# Major facilitator superfamily domain-containing protein 4A (Mfsd4a), Mus musculus

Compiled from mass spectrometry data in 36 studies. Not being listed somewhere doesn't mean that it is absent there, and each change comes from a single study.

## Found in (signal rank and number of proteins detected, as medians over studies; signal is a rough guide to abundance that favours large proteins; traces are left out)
  intestinal epithelial cells — rank 2900 of 7300 (1 study)
  stomach — rank 3400 of 7700 (1 study)
  hippocampus — rank 3100 of 6000 (14 studies, middle half 2900 to 3500)
  cortex — rank 3300 of 6700 (1 study)
  cerebellum — rank 3500 of 6200 (2 studies, 2400 to 4700)
  cerebral cortex — rank 3800 of 7200 (3 studies, 2700 to 4100)
  brain — rank 3700 of 6700 (8 studies, middle half 3500 to 4100)
  colon epithelial cells — rank 4100 of 7300 (2 studies, 3900 to 4200)
  striatum — rank 4400 of 8300 (2 studies, 3800 to 5100)
  forebrain — rank 4400 of 7600 (1 study)
  colon epithelium (Mus musculus with Citrobacter rodentium) — rank 4100 of 6300 (1 study)
  thalamus — rank 5000 of 8800 (1 study)
  prefrontal cortex — rank 4500 of 6400 (1 study)
  retina — rank 4800 of 7300 (1 study)
  kidney — rank 5900 of 9000 (2 studies, 4500 to 7300)

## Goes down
  sepsis-associated acute kidney injury vs sepsis without kidney injury, both 24 h after LPS, in kidney of adult male C57BL/6 mice: 2.1x (n=6)

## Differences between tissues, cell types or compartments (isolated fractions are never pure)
  kidney vs brain, in Mus musculus: 2.3x lower (n=2)
  liver vs brain, in Mus musculus: 5.4x lower (n=2)